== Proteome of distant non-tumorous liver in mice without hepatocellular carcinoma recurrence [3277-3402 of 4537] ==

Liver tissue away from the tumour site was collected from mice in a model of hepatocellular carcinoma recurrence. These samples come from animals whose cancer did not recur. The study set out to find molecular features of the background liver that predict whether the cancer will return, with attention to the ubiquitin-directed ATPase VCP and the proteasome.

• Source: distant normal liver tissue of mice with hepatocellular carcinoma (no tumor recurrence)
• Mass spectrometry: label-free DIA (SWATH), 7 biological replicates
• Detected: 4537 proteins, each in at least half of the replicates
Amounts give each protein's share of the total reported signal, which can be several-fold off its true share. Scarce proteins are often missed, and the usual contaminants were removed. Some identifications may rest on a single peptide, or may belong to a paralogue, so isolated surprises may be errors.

{"rank": 3277, "gene": "Ube4b", "accession": "Q9ES00", "description": "Ubiquitin conjugation factor E4 B", "abundance (ppm)": 20, "found in": "7/7"}
{"rank": 3278, "gene": "Dtd2", "accession": "Q8BHA3", "description": "D-aminoacyl-tRNA deacylase 2", "abundance (ppm)": 20, "found in": "7/7"}
{"rank": 3279, "gene": "Iba57", "accession": "Q8CAK1", "description": "Iron-sulfur cluster assembly factor IBA57, mitochondrial", "abundance (ppm)": 20, "found in": "7/7"}
{"rank": 3280, "gene": "Rab4b", "accession": "Q91ZR1", "description": "Ras-related protein Rab-4B", "abundance (ppm)": 20, "found in": "7/7"}
{"rank": 3281, "gene": "Tmx4", "accession": "Q8C0L0", "description": "Thioredoxin-related transmembrane protein 4", "abundance (ppm)": 20, "found in": "7/7"}
{"rank": 3282, "gene": "Ciao3", "accession": "Q7TMW6", "description": "Cytosolic iron-sulfur assembly component 3", "abundance (ppm)": 20, "found in": "7/7"}
{"rank": 3283, "gene": "Rsl1d1", "accession": "Q8BVY0", "description": "Ribosomal L1 domain-containing protein 1", "abundance (ppm)": 20, "found in": "7/7"}
{"rank": 3284, "gene": "Ivns1abp", "accession": "Q920Q8", "description": "Influenza virus NS1A-binding protein homolog", "abundance (ppm)": 20, "found in": "7/7"}
{"rank": 3285, "gene": "Mtor", "accession": "Q9JLN9", "description": "Serine/threonine-protein kinase mTOR", "abundance (ppm)": 20, "found in": "7/7"}
{"rank": 3286, "gene": "Smarcb1", "accession": "Q9Z0H3", "description": "SWI/SNF-related matrix-associated actin-dependent regulator of chromatin subfamily B member 1", "abundance (ppm)": 20, "found in": "7/7"}
{"rank": 3287, "gene": "Mms19", "accession": "Q9D071", "description": "MMS19 nucleotide excision repair protein homolog", "abundance (ppm)": 20, "found in": "7/7"}
{"rank": 3288, "gene": "Mcat", "accession": "Q8R3F5", "description": "Malonyl-CoA-acyl carrier protein transacylase, mitochondrial", "abundance (ppm)": 20, "found in": "7/7"}
{"rank": 3289, "gene": "Cdk6", "accession": "Q64261", "description": "Cyclin-dependent kinase 6", "abundance (ppm)": 20, "found in": "7/7"}
{"rank": 3290, "gene": "Dock1", "accession": "Q8BUR4", "description": "Dedicator of cytokinesis protein 1", "abundance (ppm)": 20, "found in": "7/7"}
{"rank": 3291, "gene": "Pxn", "accession": "Q8VI36", "description": "Paxillin", "abundance (ppm)": 20, "found in": "7/7"}
{"rank": 3292, "gene": "Cd74", "accession": "P04441", "description": "H-2 class II histocompatibility antigen gamma chain", "abundance (ppm)": 20, "found in": "7/7"}
{"rank": 3293, "gene": "Apol9b", "accession": "Q8C7I4", "description": "Apolipoprotein L 9b", "abundance (ppm)": 20, "found in": "7/7"}
{"rank": 3294, "gene": "Bag1", "accession": "Q60739", "description": "BAG family molecular chaperone regulator 1", "abundance (ppm)": 19, "found in": "7/7"}
{"rank": 3295, "gene": "Bcam", "accession": "Q9R069", "description": "Basal cell adhesion molecule", "abundance (ppm)": 19, "found in": "7/7"}
{"rank": 3296, "gene": "Thoc2", "accession": "B1AZI6", "description": "THO complex subunit 2", "abundance (ppm)": 19, "found in": "7/7"}
{"rank": 3297, "gene": "Vps18", "accession": "Q8R307", "description": "Vacuolar protein sorting-associated protein 18 homolog", "abundance (ppm)": 19, "found in": "7/7"}
{"rank": 3298, "gene": "Lipt1", "accession": "Q8VCM4", "description": "Lipoyl amidotransferase LIPT1, mitochondrial", "abundance (ppm)": 19, "found in": "7/7"}
{"rank": 3299, "gene": "Letmd1", "accession": "Q924L1", "description": "LETM1 domain-containing protein 1", "abundance (ppm)": 19, "found in": "7/7"}
{"rank": 3300, "gene": "Borcs6", "accession": "Q9D6W8", "description": "BLOC-1-related complex subunit 6", "abundance (ppm)": 19, "found in": "7/7"}
{"rank": 3301, "gene": "Nudt14", "accession": "Q9D142", "description": "Uridine diphosphate glucose pyrophosphatase NUDT14", "abundance (ppm)": 19, "found in": "7/7"}
{"rank": 3302, "gene": "Chd4", "accession": "Q6PDQ2", "description": "Chromodomain-helicase-DNA-binding protein 4", "abundance (ppm)": 19, "found in": "7/7"}
{"rank": 3303, "gene": "Cdc42ep4", "accession": "Q9JM96", "description": "Cdc42 effector protein 4", "abundance (ppm)": 19, "found in": "4/7"}
{"rank": 3304, "gene": "Atp2b1", "accession": "G5E829", "description": "Plasma membrane calcium-transporting ATPase 1", "abundance (ppm)": 19, "found in": "7/7"}
{"rank": 3305, "gene": "Atg5", "accession": "Q99J83", "description": "Autophagy protein 5", "abundance (ppm)": 19, "found in": "7/7"}
{"rank": 3306, "gene": "Nudcd3", "accession": "Q8R1N4", "description": "NudC domain-containing protein 3", "abundance (ppm)": 19, "found in": "7/7"}
{"rank": 3307, "gene": "Acot8", "accession": "P58137", "description": "Acyl-coenzyme A thioesterase 8", "abundance (ppm)": 19, "found in": "7/7"}
{"rank": 3308, "gene": "Tinagl1", "accession": "Q99JR5", "description": "Tubulointerstitial nephritis antigen-like", "abundance (ppm)": 19, "found in": "7/7"}
{"rank": 3309, "gene": "Arih1", "accession": "Q9Z1K5", "description": "E3 ubiquitin-protein ligase ARIH1", "abundance (ppm)": 19, "found in": "7/7"}
{"rank": 3310, "gene": "Mon2", "accession": "Q80TL7", "description": "Protein MON2 homolog", "abundance (ppm)": 19, "found in": "7/7"}
{"rank": 3311, "gene": "Nfyc", "accession": "P70353", "description": "Nuclear transcription factor Y subunit gamma", "abundance (ppm)": 19, "found in": "7/7"}
{"rank": 3312, "gene": "Nt5c2", "accession": "Q3V1L4", "description": "Cytosolic purine 5'-nucleotidase", "abundance (ppm)": 19, "found in": "7/7"}
{"rank": 3313, "gene": "Itga6", "accession": "Q61739", "description": "Integrin alpha-6", "abundance (ppm)": 19, "found in": "7/7"}
{"rank": 3314, "gene": "Rcc2", "accession": "Q8BK67", "description": "Protein RCC2", "abundance (ppm)": 19, "found in": "7/7"}
{"rank": 3315, "gene": "Csf2rb2", "accession": "P26954", "description": "Interleukin-3 receptor class 2 subunit beta", "abundance (ppm)": 19, "found in": "7/7"}
{"rank": 3316, "gene": "P4ha1", "accession": "Q60715", "description": "Prolyl 4-hydroxylase subunit alpha-1", "abundance (ppm)": 19, "found in": "4/7"}
{"rank": 3317, "gene": "Cgnl1", "accession": "Q6AW69", "description": "Cingulin-like protein 1", "abundance (ppm)": 19, "found in": "7/7"}
{"rank": 3318, "gene": "Ccdc127", "accession": "Q3TC33", "description": "Coiled-coil domain-containing protein 127", "abundance (ppm)": 19, "found in": "7/7"}
{"rank": 3319, "gene": "S100a10", "accession": "P08207", "description": "Protein S100-A10", "abundance (ppm)": 19, "found in": "7/7"}
{"rank": 3320, "gene": "Orm1", "accession": "Q60590", "description": "Alpha-1-acid glycoprotein 1", "abundance (ppm)": 19, "found in": "4/7"}
{"rank": 3321, "gene": "Alg2", "accession": "Q9DBE8", "description": "Alpha-1,3/1,6-mannosyltransferase ALG2", "abundance (ppm)": 19, "found in": "7/7"}
{"rank": 3322, "gene": "Mocs2", "accession": "F6ZGI7", "description": "", "abundance (ppm)": 19, "found in": "4/7"}
{"rank": 3323, "gene": "Pik3r4", "accession": "Q8VD65", "description": "Phosphoinositide 3-kinase regulatory subunit 4", "abundance (ppm)": 19, "found in": "7/7"}
{"rank": 3324, "gene": "Ccdc9", "accession": "Q8VC31", "description": "Coiled-coil domain-containing protein 9", "abundance (ppm)": 19, "found in": "7/7"}
{"rank": 3325, "gene": "Cog3", "accession": "Q8CI04", "description": "Conserved oligomeric Golgi complex subunit 3", "abundance (ppm)": 19, "found in": "7/7"}
{"rank": 3326, "gene": "Ptgs1", "accession": "P22437", "description": "Prostaglandin G/H synthase 1", "abundance (ppm)": 19, "found in": "7/7"}
{"rank": 3327, "gene": "Exoc2", "accession": "Q9D4H1", "description": "Exocyst complex component 2", "abundance (ppm)": 19, "found in": "7/7"}
{"rank": 3328, "gene": "Supv3l1", "accession": "Q80YD1", "description": "ATP-dependent RNA helicase SUPV3L1, mitochondrial", "abundance (ppm)": 19, "found in": "7/7"}
{"rank": 3329, "gene": "Ighv7-1", "accession": "A0A075B5S2", "description": "Immunoglobulin heavy variable 7-1", "abundance (ppm)": 19, "found in": "7/7"}
{"rank": 3330, "gene": "Smpdl3a", "accession": "P70158", "description": "Cyclic GMP-AMP phosphodiesterase SMPDL3A", "abundance (ppm)": 19, "found in": "7/7"}
{"rank": 3331, "gene": "Gar1", "accession": "Q9CY66", "description": "H/ACA ribonucleoprotein complex subunit 1", "abundance (ppm)": 19, "found in": "7/7"}
{"rank": 3332, "gene": "Clip1", "accession": "Q922J3", "description": "CAP-Gly domain-containing linker protein 1", "abundance (ppm)": 19, "found in": "7/7"}
{"rank": 3333, "gene": "A430005L14Rik", "accession": "A0A0A0MQL2", "description": "RIKEN cDNA A430005L14 gene", "abundance (ppm)": 19, "found in": "7/7"}
{"rank": 3334, "gene": "Cpd", "accession": "O89001", "description": "Carboxypeptidase D", "abundance (ppm)": 19, "found in": "7/7"}
{"rank": 3335, "gene": "Tsnax", "accession": "Q9QZE7", "description": "Translin-associated protein X", "abundance (ppm)": 19, "found in": "7/7"}
{"rank": 3336, "gene": "Ccny", "accession": "Q8BGU5", "description": "Cyclin-Y", "abundance (ppm)": 19, "found in": "7/7"}
{"rank": 3337, "gene": "Nat10", "accession": "Q8K224", "description": "RNA cytidine acetyltransferase", "abundance (ppm)": 19, "found in": "7/7"}
{"rank": 3338, "gene": "Bcas3", "accession": "Q8CCN5", "description": "BCAS3 microtubule associated cell migration factor", "abundance (ppm)": 19, "found in": "7/7"}
{"rank": 3339, "gene": "C2cd2l", "accession": "Q80X80", "description": "Phospholipid transfer protein C2CD2L", "abundance (ppm)": 19, "found in": "7/7"}
{"rank": 3340, "gene": "Sult1c2", "accession": "Q9D939", "description": "Sulfotransferase 1C2", "abundance (ppm)": 19, "found in": "7/7"}
{"rank": 3341, "gene": "Hexim1", "accession": "Q8R409", "description": "Protein HEXIM1", "abundance (ppm)": 19, "found in": "7/7"}
{"rank": 3342, "gene": "Gltp", "accession": "Q9JL62", "description": "Glycolipid transfer protein", "abundance (ppm)": 19, "found in": "7/7"}
{"rank": 3343, "gene": "Cebpb", "accession": "P28033", "description": "CCAAT/enhancer-binding protein beta", "abundance (ppm)": 18, "found in": "7/7"}
{"rank": 3344, "gene": "Cog2", "accession": "Q921L5", "description": "Conserved oligomeric Golgi complex subunit 2", "abundance (ppm)": 18, "found in": "7/7"}
{"rank": 3345, "gene": "Slc17a3", "accession": "G3UWD9", "description": "Solute carrier family 17 (sodium phosphate), member 3", "abundance (ppm)": 18, "found in": "7/7"}
{"rank": 3346, "gene": "Abhd15", "accession": "Q5F2F2", "description": "Protein ABHD15", "abundance (ppm)": 18, "found in": "7/7"}
{"rank": 3347, "gene": "Ado", "accession": "Q6PDY2", "description": "2-aminoethanethiol dioxygenase", "abundance (ppm)": 18, "found in": "7/7"}
{"rank": 3348, "gene": "Fam83h", "accession": "Q148V8", "description": "Protein FAM83H", "abundance (ppm)": 18, "found in": "7/7"}
{"rank": 3349, "gene": "Washc3", "accession": "Q9CR27", "description": "WASH complex subunit 3", "abundance (ppm)": 18, "found in": "7/7"}
{"rank": 3350, "gene": "Tmem11", "accession": "Q8BK08", "description": "Transmembrane protein 11, mitochondrial", "abundance (ppm)": 18, "found in": "7/7"}
{"rank": 3351, "gene": "Sh3gl1", "accession": "Q62419", "description": "Endophilin-A2", "abundance (ppm)": 18, "found in": "7/7"}
{"rank": 3352, "gene": "Atp1a4", "accession": "Q9WV27", "description": "Sodium/potassium-transporting ATPase subunit alpha-4", "abundance (ppm)": 18, "found in": "7/7"}
{"rank": 3353, "gene": "Mrpl2", "accession": "Q9D773", "description": "Large ribosomal subunit protein uL2m", "abundance (ppm)": 18, "found in": "7/7"}
{"rank": 3354, "gene": "Uba7", "accession": "Q8BTN4", "description": "Ubiquitin-activating enzyme E1 C-terminal domain-containing protein", "abundance (ppm)": 18, "found in": "7/7"}
{"rank": 3355, "gene": "Ociad2", "accession": "Q9D8W7", "description": "OCIA domain-containing protein 2", "abundance (ppm)": 18, "found in": "7/7"}
{"rank": 3356, "gene": "Tbc1d9b", "accession": "Q5SVR0", "description": "TBC1 domain family member 9B", "abundance (ppm)": 18, "found in": "7/7"}
{"rank": 3357, "gene": "Tsc22d3", "accession": "Q9Z2S7", "description": "TSC22 domain family protein 3", "abundance (ppm)": 18, "found in": "7/7"}
{"rank": 3358, "gene": "Pex11b", "accession": "Q9Z210", "description": "Peroxisomal membrane protein 11B", "abundance (ppm)": 18, "found in": "7/7"}
{"rank": 3359, "gene": "Trip12", "accession": "G5E870", "description": "E3 ubiquitin-protein ligase TRIP12", "abundance (ppm)": 18, "found in": "7/7"}
{"rank": 3360, "gene": "Smim20", "accession": "D3Z7Q2", "description": "Small integral membrane protein 20", "abundance (ppm)": 18, "found in": "7/7"}
{"rank": 3361, "gene": "Cbx5", "accession": "Q61686", "description": "Chromobox protein homolog 5", "abundance (ppm)": 18, "found in": "7/7"}
{"rank": 3362, "gene": "Ndufaf7", "accession": "Q9CWG8", "description": "Protein arginine methyltransferase NDUFAF7, mitochondrial", "abundance (ppm)": 18, "found in": "7/7"}
{"rank": 3363, "gene": "Tprg1l", "accession": "Q9DBS2", "description": "Tumor protein p63-regulated gene 1-like protein", "abundance (ppm)": 18, "found in": "7/7"}
{"rank": 3364, "gene": "Col6a5", "accession": "A6H584", "description": "Collagen alpha-5(VI) chain", "abundance (ppm)": 18, "found in": "7/7"}
{"rank": 3365, "gene": "Ybx3", "accession": "Q61478", "description": "DbpA murine homologue", "abundance (ppm)": 18, "found in": "7/7"}
{"rank": 3366, "gene": "Lman2l", "accession": "P59481", "description": "VIP36-like protein", "abundance (ppm)": 18, "found in": "7/7"}
{"rank": 3367, "gene": "Mtfr1l", "accession": "Q9CWE0", "description": "Mitochondrial fission regulator 1-like", "abundance (ppm)": 18, "found in": "7/7"}
{"rank": 3368, "gene": "Ppp1r12c", "accession": "Q3UMT1", "description": "Protein phosphatase 1 regulatory subunit 12C", "abundance (ppm)": 18, "found in": "7/7"}
{"rank": 3369, "gene": "Hacd2", "accession": "Q9D3B1", "description": "Very-long-chain (3R)-3-hydroxyacyl-CoA dehydratase 2", "abundance (ppm)": 18, "found in": "7/7"}
{"rank": 3370, "gene": "Rbbp5", "accession": "Q8BX09", "description": "Retinoblastoma-binding protein 5", "abundance (ppm)": 18, "found in": "7/7"}
{"rank": 3371, "gene": "Vwf", "accession": "Q8CIZ8", "description": "von Willebrand factor", "abundance (ppm)": 18, "found in": "7/7"}
{"rank": 3372, "gene": "Ikbip", "accession": "Q9DBZ1", "description": "Inhibitor of nuclear factor kappa-B kinase-interacting protein", "abundance (ppm)": 18, "found in": "7/7"}
{"rank": 3373, "gene": "Cyp2j9", "accession": "Q924D1", "description": "Cytochrome P450 CYP2J9 (Cytochrome P450, family 2, subfamily j, polypeptide 9)", "abundance (ppm)": 18, "found in": "4/7"}
{"rank": 3374, "gene": "Myo1d", "accession": "Q5SYD0", "description": "Unconventional myosin-Id", "abundance (ppm)": 18, "found in": "7/7"}
{"rank": 3375, "gene": "Nisch", "accession": "Q80TM9", "description": "Nischarin", "abundance (ppm)": 18, "found in": "7/7"}
{"rank": 3376, "gene": "Exoc3", "accession": "Q6KAR6", "description": "Exocyst complex component 3", "abundance (ppm)": 18, "found in": "7/7"}
{"rank": 3377, "gene": "Dpysl3", "accession": "Q62188", "description": "Dihydropyrimidinase-related protein 3", "abundance (ppm)": 18, "found in": "7/7"}
{"rank": 3378, "gene": "Srsf4", "accession": "Q8VE97", "description": "Serine/arginine-rich splicing factor 4", "abundance (ppm)": 18, "found in": "7/7"}
{"rank": 3379, "gene": "Igkv17-127", "accession": "A0A075B5J9", "description": "Immunoglobulin kappa variable 17-127", "abundance (ppm)": 18, "found in": "7/7"}
{"rank": 3380, "gene": "Rpl37", "accession": "Q9D823", "description": "Large ribosomal subunit protein eL37", "abundance (ppm)": 18, "found in": "7/7"}
{"rank": 3381, "gene": "Usp16", "accession": "Q99LG0", "description": "Ubiquitin carboxyl-terminal hydrolase 16", "abundance (ppm)": 18, "found in": "7/7"}
{"rank": 3382, "gene": "Fcer1g", "accession": "P20491", "description": "High affinity immunoglobulin epsilon receptor subunit gamma", "abundance (ppm)": 18, "found in": "7/7"}
{"rank": 3383, "gene": "Chka", "accession": "O54804", "description": "Choline kinase alpha", "abundance (ppm)": 18, "found in": "7/7"}
{"rank": 3384, "gene": "Actb", "accession": "Q3UBQ4", "description": "Actin, cytoplasmic 1", "abundance (ppm)": 18, "found in": "7/7"}
{"rank": 3385, "gene": "Ppp4c", "accession": "P97470", "description": "Serine/threonine-protein phosphatase 4 catalytic subunit", "abundance (ppm)": 18, "found in": "7/7"}
{"rank": 3386, "gene": "Polr2e", "accession": "Q80UW8", "description": "DNA-directed RNA polymerases I, II, and III subunit RPABC1", "abundance (ppm)": 18, "found in": "7/7"}
{"rank": 3387, "gene": "Dmac2l", "accession": "Q9CRA7", "description": "ATP synthase subunit s, mitochondrial", "abundance (ppm)": 18, "found in": "4/7"}
{"rank": 3388, "gene": "Emilin1", "accession": "Q99K41", "description": "EMILIN-1", "abundance (ppm)": 18, "found in": "7/7"}
{"rank": 3389, "gene": "Akt1s1", "accession": "Q9D1F4", "description": "Proline-rich AKT1 substrate 1", "abundance (ppm)": 18, "found in": "7/7"}
{"rank": 3390, "gene": "Elp2", "accession": "Q91WG4", "description": "Elongator complex protein 2", "abundance (ppm)": 18, "found in": "7/7"}
{"rank": 3391, "gene": "Txndc9", "accession": "Q9CQ79", "description": "Thioredoxin domain-containing protein 9", "abundance (ppm)": 18, "found in": "7/7"}
{"rank": 3392, "gene": "H2-Q7", "accession": "P14429", "description": "H-2 class I histocompatibility antigen, Q7 alpha chain", "abundance (ppm)": 18, "found in": "7/7"}
{"rank": 3393, "gene": "Ttyh2", "accession": "Q3TH73", "description": "Protein tweety homolog 2", "abundance (ppm)": 18, "found in": "7/7"}
{"rank": 3394, "gene": "Tapt1", "accession": "Q4VBD2", "description": "Transmembrane anterior posterior transformation protein 1", "abundance (ppm)": 18, "found in": "7/7"}
{"rank": 3395, "gene": "Hspa2", "accession": "P17156", "description": "Heat shock-related 70 kDa protein 2", "abundance (ppm)": 18, "found in": "7/7"}
{"rank": 3396, "gene": "Ctif", "accession": "Q6PEE2", "description": "CBP80/20-dependent translation initiation factor", "abundance (ppm)": 18, "found in": "7/7"}
{"rank": 3397, "gene": "Commd5", "accession": "Q8R395", "description": "COMM domain-containing protein 5", "abundance (ppm)": 18, "found in": "7/7"}
{"rank": 3398, "gene": "Oxr1", "accession": "Q4KMM3", "description": "Oxidation resistance protein 1", "abundance (ppm)": 18, "found in": "7/7"}
{"rank": 3399, "gene": "Arhgef2", "accession": "Q60875", "description": "Rho guanine nucleotide exchange factor 2", "abundance (ppm)": 18, "found in": "7/7"}
{"rank": 3400, "gene": "Raph1", "accession": "F2Z3U3", "description": "Ras association (RalGDS/AF-6) and pleckstrin homology domains 1", "abundance (ppm)": 18, "found in": "7/7"}
{"rank": 3401, "gene": "Golga2", "accession": "Q921M4", "description": "Golgin subfamily A member 2", "abundance (ppm)": 18, "found in": "7/7"}
{"rank": 3402, "gene": "Pelp1", "accession": "Q9DBD5", "description": "Proline-, glutamic acid- and leucine-rich protein 1", "abundance (ppm)": 17, "found in": "7/7"}